**MARS1 Methionine--tRNA ligase, cytoplasmic in Equus caballus**

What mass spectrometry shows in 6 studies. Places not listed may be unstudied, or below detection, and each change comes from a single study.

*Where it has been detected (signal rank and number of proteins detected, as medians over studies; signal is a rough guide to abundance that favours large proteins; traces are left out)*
- myofibroblasts [no. 610 of 3200 (1 study)]
- endometrium [no. 520 of 2000 (1 study)]
- left atrium [no. 1700 of 2800 (2 studies, 1700 to 1800)]
- articular cartilage [no. 2000 of 3000 (1 study)]
- deep digital flexor tendon [no. 2300 of 3900 (1 study)]
- common digital extensor tendon [no. 2600 of 3800 (1 study)]
- superficial digital flexor tendon [no. 2900 of 4600 (1 study)]